Os06g0112100 protein (Os06g0112100) in Oryza sativa

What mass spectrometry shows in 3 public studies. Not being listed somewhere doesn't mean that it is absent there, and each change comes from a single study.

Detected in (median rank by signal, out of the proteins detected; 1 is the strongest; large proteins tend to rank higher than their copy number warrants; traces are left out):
- leaf; rank 2300 of 7700 (2 studies, 1900 to 2700)
- shoot; rank 2100 of 4300 (1 study)
- shoot (Oryza sativa with Rhizoctonia solani); rank 2100 of 4300 (1 study)